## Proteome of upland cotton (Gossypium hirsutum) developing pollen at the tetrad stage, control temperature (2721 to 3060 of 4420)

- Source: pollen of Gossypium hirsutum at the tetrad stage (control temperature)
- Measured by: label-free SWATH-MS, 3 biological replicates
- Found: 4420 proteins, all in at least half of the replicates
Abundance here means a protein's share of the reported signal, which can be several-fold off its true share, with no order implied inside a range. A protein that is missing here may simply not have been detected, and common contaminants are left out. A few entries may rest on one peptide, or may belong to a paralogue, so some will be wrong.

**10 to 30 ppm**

| id | protein id | protein |
| --- | --- | --- |
| A0A1U8HK36 | A0A1U8HK36 |  |
| A0A1U8HTD7 | A0A1U8HTD7 |  |
| A0A1U8HTF8 | A0A1U8HTF8 |  |
| A0A1U8HU50 | A0A1U8HU50 |  |
| A0A1U8I1Q9 | A0A1U8I1Q9 |  |
| A0A1U8I5R1 | A0A1U8I5R1 |  |
| A0A1U8IHT9 | A0A1U8IHT9 |  |
| A0A1U8IS85 | A0A1U8IS85 |  |
| A0A1U8IYT9 | A0A1U8IYT9 |  |
| A0A1U8IZY2 | A0A1U8IZY2 |  |
| A0A1U8JJ06 | A0A1U8JJ06 |  |
| A0A1U8JMG7 | A0A1U8JMG7 |  |
| A0A1U8JMS0 | A0A1U8JMS0 |  |
| A0A1U8K9I2 | A0A1U8K9I2 |  |
| A0A1U8KF22 | A0A1U8KF22 |  |
| A0A1U8KFE5 | A0A1U8KFE5 |  |
| A0A1U8KJQ7 | A0A1U8KJQ7 |  |
| A0A1U8KRE8 | A0A1U8KRE8 |  |
| A0A1U8L3R1 | A0A1U8L3R1 |  |
| A0A1U8LM80 | A0A1U8LM80 |  |
| A0A1U8LTI2 | A0A1U8LTI2 |  |
| A0A1U8LXQ6 | A0A1U8LXQ6 |  |
| A0A1U8M5F4 | A0A1U8M5F4 |  |
| A0A1U8MA20 | A0A1U8MA20 |  |
| A0A1U8MBI1 | A0A1U8MBI1 |  |
| A0A1U8MRN1 | A0A1U8MRN1 |  |
| A0A1U8N8U3 | A0A1U8N8U3 |  |
| A0A1U8NCZ6 | A0A1U8NCZ6 |  |
| A0A1U8NKP2 | A0A1U8NKP2 |  |
| A0A1U8P6Q7 | A0A1U8P6Q7 |  |
| A0A1U8PD59 | A0A1U8PD59 |  |
| A0A1U8PR20 | A0A1U8PR20 |  |
| A0A1U8Q015 | A0A1U8Q015 |  |
| A0A2S1TJH9 | A0A2S1TJH9 | TGACG motif-binding factor 9.1 |
| A4L9I4 | A4L9I4 | Putative caffeic acid methyltransferase |
| A8W7W1 | A8W7W1 | Peroxidase |
| clpP | H9LIC0 | ATP-dependent Clp protease proteolytic subunit |
| COMT1 | E4W5X8 | Caffeic acid O-methyltransferase 1 |
| D2D337 | D2D337 | Alpha-1,4 glucan phosphorylase |
| FLA13 | A9XTL8 | Fasciclin-like arabinogalactan protein 13 |
| GalT1 | M4Y1F6 | Hexosyltransferase |
| LOC107886456 | A0A1U8HPK8 | Nuclear pore complex protein NUP54 |
| LOC107886867 | A0A1U8HK66 | Mitochondrial import receptor subunit TOM40-1 |
| LOC107887391 | A0A1U8HUR8 | Heat shock protein 90-5, chloroplastic isoform X1 |
| LOC107888387 | A0A1U8HX84 | Transmembrane 9 superfamily member |
| LOC107888562 | A0A1U8HXV3 | Probable ubiquitin conjugation factor E4 |
| LOC107888621 | A0A1U8HQH6 | Binding partner of ACD11 1-like isoform X2 |
| LOC107888752 | A0A1U8HWW7 | Mitochondrial import receptor subunit TOM20 |
| LOC107888802 | A0A1U8HRA6 | DNA damage-repair/toleration protein DRT102 |
| LOC107888813 | A0A1U8HX68 | 60S ribosomal protein L6 |
| LOC107888863 | A0A1U8HRC7 | Electron transfer flavoprotein subunit beta |
| LOC107888983 | A0A1U8HRY4 | Plastid-lipid-associated protein, chloroplastic |
| LOC107888994 | A0A1U8HXU3 | Vacuolar protein sorting-associated protein 28 homolog |
| LOC107889027 | A0A1U8HXY9 | Perakine reductase isoform X1 |
| LOC107889072 | I0B673 | Asparagine synthetase [glutamine-hydrolyzing] |
| LOC107889097 | A0A1U8HSE6 | Ubiquitin carboxyl-terminal hydrolase |
| LOC107889104 | A0A1U8HSB5 | Phosphotransferase |
| LOC107889240 | A0A1U8HSX0 | NADH-cytochrome b5 reductase |
| LOC107889376 | A0A1U8HTB0 | Arginine/serine-rich coiled-coil protein 2 isoform X1 |
| LOC107889768 | A0A1U8I0S3 | Uncharacterized protein isoform X1 |
| LOC107890571 | A0A1U8I4A4 | Probable acyl-activating enzyme 6 |
| LOC107890612 | A0A1U8I325 | Probable ADP-ribosylation factor GTPase-activating protein AGD9 isoform X1 |
| LOC107890637 | A0A1U8HXA1 | RGG repeats nuclear RNA binding protein A |
| LOC107890682 | A0A1U8HXH0 | Plant UBX domain-containing protein 8 |
| LOC107890777 | A0A1U8HXS4 | Acyl-CoA-binding domain-containing protein 1 |
| LOC107891125 | A0A1U8HZ60 | DnaJ protein P58IPK homolog |
| LOC107891237 | A0A1U8I6U2 | Fatty acyl-CoA reductase |
| LOC107891361 | A0A1U8I5Y1 | Trafficking protein particle complex subunit |
| LOC107891369 | A0A1U8I5Z1 | histidinol-phosphate transaminase |
| LOC107891560 | A0A1U8I814 | Ran-binding protein 1 homolog b |
| LOC107891639 | A0A1U8I153 | AP-2 complex subunit alpha |
| LOC107891731 | A0A1U8I1I2 | alpha,alpha-trehalose-phosphate synthase (UDP-forming) |
| LOC107891919 | A0A1U8I261 | Universal stress protein PHOS32 |
| LOC107892025 | A0A1U8I2K8 | Cytochrome P450 CYP736A12 |
| LOC107892347 | A0A1U8I3U5 | Thioredoxin H2 |
| LOC107892865 | A0A1U8IC84 | NADPH-dependent aldo-keto reductase, chloroplastic |
| LOC107893261 | A0A1U8IBM2 | Histone H2A |
| LOC107893315 | A0A1U8I6D8 | Profilin |
| LOC107893318 | A0A1U8I6A2 | AP complex subunit sigma |
| LOC107893417 | A0A1U8I6N3 | DNA replication licensing factor MCM5 |
| LOC107893489 | A0A1U8I6Y7 | Uncharacterized protein At2g24330 |
| LOC107893611 | A0A1U8I7H6 | Cinnamoyl-CoA reductase 1 isoform X2 |
| LOC107893744 | A0A1U8IDB5 | Plant/F25P12-18 protein |
| LOC107894067 | A0A1U8IEK2 | Probable protein arginine N-methyltransferase 6 |
| LOC107894141 | A0A1U8IES8 | L-arabinokinase |
| LOC107895672 | A0A1U8IJ76 | glucan endo-1,3-beta-D-glucosidase |
| LOC107896026 | A0A1U8ILG1 | Serine/threonine-protein kinase BLUS1 |
| LOC107896736 | A0A1U8IHC3 | Alpha-soluble NSF attachment protein |
| LOC107896796 | A0A1U8IP15 | Lysine--tRNA ligase |
| LOC107897327 | A0A1U8IJA6 | Exocyst complex component SEC6 |
| LOC107897597 | A0A1U8IKB4 | Protein GRIP-like |
| LOC107897699 | A0A1U8IS21 | Cell division cycle protein 48 homolog |
| LOC107897848 | A0A1U8ISM4 | 60S ribosomal protein L13 |
| LOC107898285 | A0A1U8ITP6 | Auxilin-related protein 2 |
| LOC107898358 | A0A1U8IMM5 | Uncharacterized protein isoform X2 |
| LOC107898806 | A0A1U8INZ4 | Cell division cycle protein 48 homolog |
| LOC107899069 | A0A1U8IW77 | Eukaryotic translation initiation factor 3 subunit A |
| LOC107899075 | A0A1U8IPW3 | Probable ribosomal protein S11, mitochondrial |
| LOC107899319 | A0A1U8IQZ5 | Hsp70 nucleotide exchange factor fes1 |
| LOC107899418 | A0A1U8IXG2 | Late embryogenesis abundant protein D-34-like |
| LOC107899697 | A0A1U8IS86 | Large ribosomal subunit protein mL54 |
| LOC107899760 | A0A1U8IXD9 | TBCC domain-containing protein 1 |
| LOC107900483 | A0A1U8J046 | Temperature-induced lipocalin-1 |
| LOC107900994 | A0A1U8IW47 | Conserved oligomeric Golgi complex subunit 3 |
| LOC107901251 | A0A1U8IX49 | ToMV susceptible protein tm-1(GCR26) |
| LOC107901615 | A0A1U8J4P6 | PX domain-containing protein EREL1 isoform X2 |
| LOC107901654 | A0A1U8IYS4 | Protein RRC1-like isoform X1 |
| LOC107903474 | A0A1U8J9Y0 | Acetolactate synthase small subunit 2, chloroplastic |
| LOC107903837 | A0A1U8KZC4 | Peptide-N4-(N-acetyl-beta- glucosaminyl)asparagine amidase A |
| LOC107903886 | A0A1U8J5C9 | Probable acyl-activating enzyme 16, chloroplastic isoform X1 |
| LOC107904104 | A0A1U8J6B1 | 60S ribosomal protein L35-like |
| LOC107904869 | A0A1U8JF24 | Cinnamoyl-CoA reductase 1 |
| LOC107905130 | A0A1U8JA36 | protein-serine/threonine phosphatase |
| LOC107905745 | A0A1U8JCC7 | Uncharacterized protein At3g52155, chloroplastic isoform X2 |
| LOC107906055 | A0A1U8JDP5 | U6 snRNA-associated Sm-like protein LSm1 |
| LOC107906316 | A0A1U8JKD9 | Probable ADP-ribosylation factor GTPase-activating protein AGD13 isoform X1 |
| LOC107906351 | A0A1U8JER1 | Glutamyl-tRNA reductase-binding protein, chloroplastic isoform X1 |
| LOC107906470 | A0A1U8JJU9 | ADP,ATP carrier protein |
| LOC107906582 | A0A1U8JKA8 | Ras-related protein Rab11C |
| LOC107906692 | A0A1U8JG52 | Ferredoxin |
| LOC107907465 | A0A1U8JJ85 | Tetratricopeptide repeat protein 1 |
| LOC107908136 | A0A1U8JKR3 | Pectinesterase |
| LOC107908166 | A0A1U8JKV0 | Subtilisin-like protease SBT4.15 isoform X1 |
| LOC107908751 | A0A1U8JML0 | S-adenosylmethionine synthase |
| LOC107908772 | A0A1U8JMM8 | Ras-related protein Rab7 isoform X1 |
| LOC107908853 | A0A1U8JMX1 | NAD-dependent deacetylase sir2A |
| LOC107908923 | A0A1U8JN58 | Dynamin-related protein 3A |
| LOC107908941 | A0A1U8JSI6 | Dicarboxylate transporter 2.1, chloroplastic |
| LOC107909395 | A0A1U8JQ32 | Protein AE7-like 1 |
| LOC107909511 | A0A1U8JQK9 | Small heat shock protein, chloroplastic |
| LOC107909673 | A0A1U8JXL2 | protein-serine/threonine phosphatase |
| LOC107909714 | A0A1U8JX27 | Eukaryotic translation initiation factor 4B2 |
| LOC107910365 | B7TY13 | Floral homeotic protein PMADS 2-like |
| LOC107910474 | A0A1U8JYJ3 | Protein PIGMENT DEFECTIVE 338, chloroplastic isoform X1 |
| LOC107910534 | A0A1U8JUC1 | Methyltransferase-like protein 13 |
| LOC107910679 | A0A1U8JZF3 | Prostaglandin E synthase 2 |
| LOC107910864 | A0A1U8JZW3 | Metalloendoproteinase 1 |
| LOC107911278 | A0A1U8JWI2 | Pectinesterase inhibitor domain-containing protein |
| LOC107911498 | A0A1U8JX09 | Proline iminopeptidase |
| LOC107911742 | A0A1U8JY09 | V-type proton ATPase subunit C |
| LOC107912041 | A0A1U8JZB0 | aminobutyraldehyde dehydrogenase |
| LOC107912082 | A0A1U8JZA2 | SNF1-related protein kinase regulatory subunit gamma-1-like |
| LOC107912169 | A0A1U8JZQ4 | Glycerol-3-phosphate acyltransferase, chloroplastic |
| LOC107912379 | A0A1U8K5V0 | Alpha-mannosidase |
| LOC107912571 | A0A1U8K5Q0 | 60S ribosomal protein L13a-4 |
| LOC107912664 | A0A1U8K1S9 | 3-hydroxyisobutyryl-CoA hydrolase |
| LOC107912733 | A0A1U8K1U8 | mannose-6-phosphate isomerase |
| LOC107912931 | A0A1U8K2Q9 | Glutathione S-transferase |
| LOC107912992 | A0A1U8K7C8 | Naringenin,2-oxoglutarate 3-dioxygenase |
| LOC107913078 | A0A1U8K397 | ATPase family AAA domain-containing protein 3C |
| LOC107913134 | A0A1U8K7Z8 | Salicylic acid-binding protein 2 |
| LOC107913328 | A0A1U8K4D1 | UTP--glucose-1-phosphate uridylyltransferase |
| LOC107913584 | A0A1U8K5B3 | Probable polygalacturonase |
| LOC107913712 | A0A1U8KA89 | Carbamoyl phosphate synthase small chain, chloroplastic |
| LOC107913821 | A0A1U8K625 | Ubiquitin receptor RAD23 |
| LOC107913952 | A0A1U8KAY0 | Auxin-repressed 12.5 kDa protein isoform X2 |
| LOC107914426 | A0A1U8KCZ2 | 1,3-beta-glucan synthase |
| LOC107914790 | A0A1U8K9Z5 | phenylalanine--tRNA ligase |
| LOC107915169 | A0A1U8KBG1 | NADH dehydrogenase [ubiquinone] 1 alpha subcomplex subunit 6 |
| LOC107915277 | A0A1U8KBS5 | RNA helicase |
| LOC107915406 | A0A1U8KC60 | Uncharacterized protein LOC107915406 |
| LOC107915761 | A0A1U8KI99 | Outer envelope protein 61-like |
| LOC107915775 | A0A1U8KIB7 | Dihydrolipoamide acetyltransferase component of pyruvate dehydrogenase complex |
| LOC107915962 | A0A1U8KDP5 | Annexin |
| LOC107916181 | A0A1U8KIN9 | Peroxisomal fatty acid beta-oxidation multifunctional protein MFP2 |
| LOC107917827 | A0A1U8KPK9 | Heterogeneous nuclear ribonucleoprotein 1 isoform X1 |
| LOC107918213 | A0A1U8KQG5 | MLP-like protein 43 |
| LOC107918341 | A0A1U8KRP0 | Ras-related protein RABA1f |
| LOC107918405 | A0A1U8KM03 | Indole-3-acetic acid-amido synthetase GH3.17 |
| LOC107918951 | A0A1U8KNI8 | RING-type E3 ubiquitin transferase |
| LOC107919960 | A0A1U8KR10 | 2-oxoadipate dioxygenase/decarboxylase |
| LOC107920143 | A0A1U8KVU6 | Zinc finger CCCH domain-containing protein 37 isoform X1 |
| LOC107920212 | A0A1U8KW43 | Uncharacterized protein At2g17340 isoform X1 |
| LOC107920341 | A0A1U8KSQ9 | Serine/arginine-rich splicing factor SC35 |
| LOC107920491 | A0A1U8KTE7 | Pathogenesis-related protein PR-4A |
| LOC107920519 | A0A1U8KTF4 | SUPPRESSOR OF ABI3-5 |
| LOC107920771 | A0A1U8KUH1 | Subtilisin-like protease SBT3.17 |
| LOC107921049 | A0A1U8L037 | Beta-expansin |
| LOC107921119 | A0A1U8KVJ3 | Probable plastid-lipid-associated protein 4, chloroplastic |
| LOC107921228 | A0A1U8KVX9 | Beta-glucosidase BoGH3B |
| LOC107921779 | A0A1U8L265 | WD repeat-containing protein 74 |
| LOC107922138 | A0A1U8L2A7 | Non-specific lipid transfer protein GPI-anchored 1 |
| LOC107922380 | A0A1U8KZP6 | Farnesyl pyrophosphate synthase |
| LOC107922384 | A0A1U8L481 | Sphingosine-1-phosphate lyase |
| LOC107922952 | A0A1U8L1V1 | Protein CURVATURE THYLAKOID 1B, chloroplastic |
| LOC107922988 | A0A1U8L1X5 | Pectin acetylesterase |
| LOC107923196 | A0A1U8L2I8 | Desiccation-related protein PCC13-62 |
| LOC107923369 | A0A1U8L7D0 | 60S acidic ribosomal protein P1 |
| LOC107923386 | A0A1U8L7F6 | Ras-related protein RABD2a |
| LOC107923812 | A0A1U8L8G6 | Myosin-11 isoform X1 |
| LOC107924002 | A0A1U8L9A6 | AAA+ ATPase domain-containing protein |
| LOC107924137 | A0A1U8L5Q6 | SMP-30/Gluconolactonase/LRE-like region domain-containing protein |
| LOC107924177 | A0A1U8L5U4 | Heat shock factor-binding protein |
| LOC107924195 | A0A1U8L5X8 | Protease Do-like 9 |
| LOC107924236 | A0A1U8LAA0 | Pyruvate dehydrogenase E1 component subunit alpha |
| LOC107924264 | A0A1U8L679 | Tubulin gamma chain |
| LOC107924291 | A0A1U8L6F0 | L-dopachrome isomerase |
| LOC107924418 | A0A1U8L6Y1 | Nucleolar protein 56 |
| LOC107924518 | A0A1U8L7B2 | Small glutamine-rich tetratricopeptide repeat-containing protein |
| LOC107924577 | A0A1U8L7K3 | Aspartic proteinase 36 |
| LOC107924637 | A0A1U8LB88 | Glycine cleavage system H protein |
| LOC107925146 | A0A1U8L9D9 | Guanylate-binding protein 3 |
| LOC107925151 | A0A1U8LDH6 | YTH domain-containing family protein |
| LOC107925242 | A0A1U8L9T6 | Aspartic proteinase A1 isoform X2 |
| LOC107926231 | A0A1U8LD47 | glucose-6-phosphate 1-epimerase |
| LOC107926808 | A0A1U8LJ61 | Uncharacterized protein |
| LOC107926851 | A0A1U8LF80 | DnaJ protein ERDJ3B |
| LOC107927097 | A0A1U8LG36 | Transcription initiation factor TFIID subunit 15b |
| LOC107927284 | A0A1U8LKY4 | Acyl-CoA-binding domain-containing protein 4 |
| LOC107927512 | A0A1U8LKV7 | hydroxyacylglutathione hydrolase |
| LOC107927817 | A0A1U8LIJ4 | Adenylyl cyclase-associated protein |
| LOC107927951 | A0A1U8LN17 | Ubiquitin recognition factor in ER-associated degradation protein 1 isoform X1 |
| LOC107927966 | A0A1U8LMA9 | amidophosphoribosyltransferase |
| LOC107928199 | A0A1U8LN28 | Large ribosomal subunit protein uL22c |
| LOC107928784 | A0A1U8LQ12 | V-type proton ATPase subunit a |
| LOC107928977 | A0A1U8LRF4 | Serine/threonine-protein phosphatase |
| LOC107929257 | A0A1U8LND2 | K(+) efflux antiporter 2, chloroplastic |
| LOC107929954 | A0A1U8LU91 | 40S ribosomal protein S3 |
| LOC107930109 | A0A1U8LRG5 | Cyclin-dependent kinase C-2 |
| LOC107930316 | A0A1U8LW19 | WEB family protein At1g12150 |
| LOC107930352 | A0A1U8LW51 | Berberine bridge enzyme-like 10 |
| LOC107930926 | A0A1U8LUG7 | Long-chain-fatty-acid--CoA ligase |
| LOC107930937 | A0A1U8LY55 | Acyl-CoA-binding domain-containing protein 4 |
| LOC107930946 | A0A1U8LUF0 | Protein C2-DOMAIN ABA-RELATED 4 |
| LOC107931074 | A0A1U8LUU8 | Vesicle transport protein |
| LOC107931603 | A0A1U8M047 | Pentatricopeptide repeat-containing protein At1g10270 |
| LOC107931906 | A0A1U8LXV2 | SEC1 family transport protein SLY1 |
| LOC107932439 | A0A1U8M300 | pyruvate decarboxylase |
| LOC107932667 | A0A1U8M099 | Protein PAT1 homolog isoform X1 |
| LOC107932741 | A0A1U8M0K3 | Sulfotransferase |
| LOC107932874 | A0A1U8M113 | Complex III subunit II |
| LOC107933661 | A0A1U8M3P7 | 1-deoxy-D-xylulose-5-phosphate reductoisomerase |
| LOC107934305 | A0A1U8M5Y7 | LIM domain-containing protein PLIM2b |
| LOC107934308 | A0A1U8M5Z2 | Phosphomannomutase |
| LOC107934406 | A0A1U8M9U2 | Glutathione peroxidase |
| LOC107934995 | A0A1U8MBT2 | Thioredoxin M3, chloroplastic isoform X2 |
| LOC107935017 | A0A1U8MBR4 | Polyadenylate-binding protein |
| LOC107935079 | A0A1U8M8H3 | U2 small nuclear ribonucleoprotein B'' 2 |
| LOC107935429 | A0A1U8MDA8 | beta-galactosidase |
| LOC107936626 | A0A1U8MDF5 | Beta-glucosidase 44 |
| LOC107936698 | A0A1U8MDT3 | Oxalate--CoA ligase |
| LOC107936846 | A0A1U8MHM1 | Cullin-1 |
| LOC107937189 | A0A1U8MFA1 | Eukaryotic translation initiation factor |
| LOC107937248 | A0A1U8MJ36 | 5'-nucleotidase SurE isoform X1 |
| LOC107937632 | A0A1U8MKB3 | Abscisic acid receptor PYL8-like |
| LOC107937766 | A0A1U8ML21 | Protein BOLA4, chloroplastic/mitochondrial |
| LOC107937814 | A0A1U8MHK2 | Benzyl alcohol O-benzoyltransferase |
| LOC107937912 | A0A1U8MLK3 | Putative gamma-glutamylcyclotransferase |
| LOC107938468 | A0A1U8MJY4 | 26S proteasome non-ATPase regulatory subunit 2 homolog |
| LOC107938515 | A0A1U8MNT2 | Cytochrome c |
| LOC107938660 | A0A1U8MP43 | Malate dehydrogenase |
| LOC107938912 | A0A1U8MQ44 | phosphoribosylformylglycinamidine synthase |
| LOC107939476 | A0A1U8MRY9 | Nudix hydrolase 20, chloroplastic isoform X2 |
| LOC107939683 | A0A1U8MSL7 | La-related protein 6B |
| LOC107940961 | A0A1U8MWM1 | Signal peptidase complex catalytic subunit SEC11 |
| LOC107940993 | A0A1U8MWR5 | Heat shock factor-binding protein isoform X1 |
| LOC107941083 | A0A1U8MTD4 | Glyoxylate/hydroxypyruvate/pyruvate reductase 2KGR |
| LOC107942552 | A0A1U8N1M7 | Elongation factor 1-delta |
| LOC107942778 | A0A1U8MYW0 | NADH dehydrogenase [ubiquinone] 1 beta subcomplex subunit 7 |
| LOC107942875 | A0A1U8N527 | Zinc finger Ran-binding domain-containing protein 2 |
| LOC107943321 | A0A1U8N0H2 | Universal stress protein Sll1388 |
| LOC107943709 | A0A1U8N1L0 | Oxysterol-binding protein-related protein 3A |
| LOC107944052 | A0A1U8N2P1 | phosphoglucomutase (alpha-D-glucose-1,6-bisphosphate-dependent) |
| LOC107944509 | A0A1U8N4E0 | soluble epoxide hydrolase |
| LOC107945224 | A0A1U8NA02 | Coatomer subunit delta |
| LOC107945287 | A0A1U8NAB2 | allantoate deiminase |
| LOC107945301 | A0A1U8NA36 | LOB domain-containing protein 36 |
| LOC107945767 | A0A1U8NBQ3 | Biogenesis of lysosome-related organelles complex 1 subunit 2-like |
| LOC107945975 | A0A1U8N970 | Uncharacterized protein |
| LOC107945993 | A0A1U8N993 | Vacuolar protein sorting-associated protein 51 homolog |
| LOC107946389 | A0A1U8NEA8 | Cell division topological specificity factor homolog, chloroplastic |
| LOC107946716 | A0A1U8NFN6 | Haloacid dehalogenase-like hydrolase domain-containing protein Sgpp isoform X1 |
| LOC107946832 | A0A1U8NFP3 | Probable ADP-ribosylation factor GTPase-activating protein AGD9 |
| LOC107946885 | A0A1U8NCX1 | Protein MEI2-like 1 |
| LOC107947071 | A0A1U8NDK7 | Translation initiation factor IF-1, chloroplastic |
| LOC107947354 | A0A1U8NI12 | BAG family molecular chaperone regulator 7 |
| LOC107948228 | A0A1U8NGT7 | Large ribosomal subunit protein mL46 |
| LOC107948232 | A0A1U8NGL6 | poly(A)-specific ribonuclease |
| LOC107948585 | A0A1U8NKX6 | GDSL esterase/lipase CPRD49 |
| LOC107948756 | A0A1U8NIJ0 | ARM repeat superfamily protein |
| LOC107948827 | A0A1U8NJF9 | Organelle RRM domain-containing protein 2, mitochondrial |
| LOC107949095 | A0A1U8NMN4 | Coatomer subunit alpha |
| LOC107949108 | A0A1U8NMZ4 | Pre-mRNA-splicing factor SYF2 |
| LOC107949230 | A0A1U8NKT7 | Thioredoxin X, chloroplastic |
| LOC107949457 | A0A1U8NNG6 | Iron-sulfur assembly protein IscA-like 2, mitochondrial |
| LOC107949697 | A0A1U8NLN8 | Histone deacetylase |
| LOC107949993 | A0A1U8NQJ1 | ATP-dependent 6-phosphofructokinase |
| LOC107950204 | A0A1U8NQZ9 | ATP-dependent zinc metalloprotease FTSH 7, chloroplastic |
| LOC107950314 | A0A1U8NNP8 | Enoyl-[acyl-carrier-protein] reductase, mitochondrial |
| LOC107951019 | A0A1U8NTK0 | GDSL esterase/lipase At1g29670 |
| LOC107951043 | A0A1U8NRF7 | alpha-1,2-Mannosidase |
| LOC107951262 | A0A1U8NRX7 | Cleavage and polyadenylation specificity factor subunit 6 |
| LOC107951304 | A0A1U8NUY2 | NifU-like protein 1, chloroplastic |
| LOC107951363 | A0A1U8NV68 | Uncharacterized protein At4g26450 isoform X2 |
| LOC107951927 | A0A1U8NUS2 | Protein MODIFIED TRANSPORT TO THE VACUOLE 1 |
| LOC107952026 | A0A1U8NUU6 | Thioredoxin M-type, chloroplastic |
| LOC107952710 | A0A1U8NWN4 | 40S ribosomal protein S8 |
| LOC107952885 | A0A1U8NZQ7 | Succinate--CoA ligase [ADP-forming] subunit beta, mitochondrial |
| LOC107952913 | A0A1U8NXK8 | histidine--tRNA ligase |
| LOC107953422 | A0A1U8P1Y2 | Transmembrane 9 superfamily member |
| LOC107953429 | A0A1U8P1L4 | Coatomer subunit gamma |
| LOC107953542 | A0A1U8NZH3 | aminobutyraldehyde dehydrogenase |
| LOC107954034 | A0A1U8P1K5 | Fimbrin-5 |
| LOC107954336 | A0A1U8P2M4 | 4-(cytidine 5'-diphospho)-2-C-methyl-D-erythritol kinase |
| LOC107954367 | A0A1U8P2G6 | Cytochrome c oxidase subunit 5C |
| LOC107954729 | A0A1U8P6L5 | Elongation factor Ts, mitochondrial |
| LOC107954730 | C6EVW5 | Glucose-1-phosphate adenylyltransferase |
| LOC107955238 | A0A1U8P5G0 | Uncharacterized protein |
| LOC107955827 | A0A1U8P7A9 | Exportin-2 |
| LOC107957012 | A0A1U8PC98 | COP9 signalosome complex subunit 3 |
| LOC107957217 | A0A1U8PAI3 | Protein CROWDED NUCLEI 1 |
| LOC107957253 | A0A1U8PD56 | Methionine adenosyltransferase 2 subunit beta-like |
| LOC107957322 | A0A1U8PAY8 | UPF0613 protein PB24D3.06c |
| LOC107957362 | A0A1U8PAZ5 | Coiled-coil domain-containing protein 12 |
| LOC107957631 | A0A1U8PBU6 | Protein MOS2 |
| LOC107957898 | A0A1U8PFF1 | peptidylprolyl isomerase |
| LOC107958034 | A0A1U8PDB5 | Ubiquitin thioesterase OTU |
| LOC107958198 | A0A1U8PE02 | protein-disulfide reductase |
| LOC107958208 | A0A1U8PGR2 | Protein FREE1 |
| LOC107958222 | A0A1U8PGJ2 | Ferredoxin--NADP reductase, chloroplastic |
| LOC107958263 | A0A1U8PGZ0 | UPF0051 protein ABCI8, chloroplastic |
| LOC107958352 | A0A1U8PEL3 | Developmentally-regulated G-protein 2 |
| LOC107958748 | A0A1U8PFT0 | Uncharacterized protein isoform X1 |
| LOC107958779 | A0A1U8PIL4 | Stress-response A/B barrel domain-containing protein UP3 isoform X3 |
| LOC107959340 | A0A1U8PKY8 | 40S ribosomal protein S26 |
| LOC107959914 | A0A1U8PK53 | arsenate reductase (glutathione/glutaredoxin) |
| LOC107960169 | A0A1U8PNW8 | Fumarylacetoacetase |
| LOC107960181 | A0A1U8PNP0 | KxDL motif-containing protein 1 |
| LOC107960281 | A0A1U8PLM2 | Translation initiation factor eIF2B subunit alpha |
| LOC107961354 | A0A1U8PRV4 | Adenylate kinase isoenzyme 6 homolog |
| LOC107961431 | A0A1U8PPH1 | Ras-related protein RABC1 |
| LOC107962627 | A0A1U8PTT8 | Uncharacterized protein At2g34160 |
| LOC107962752 | A0A1U8PWT3 | Elongation factor Ts, mitochondrial |
| LOC107962818 | A0A1U8PWU5 | Desumoylating isopeptidase 1 |
| PGIPL | A9PL23 | DNA-damage-repair/toleration protein DRT100-like precursor |
| PRF6 | G9B5U7 | Profilin |
| Q6RY01 | Q6RY01 | UDP glucose pyrophosphorylase |
| Q9AXG0 | Q9AXG0 | Ribulose bisphosphate carboxylase/oxygenase activase, chloroplastic |
| SAMS1 | V5MYQ4 | S-adenosylmethionine synthase |
| ycf3 | H9LF28 | Photosystem I assembly protein Ycf3 |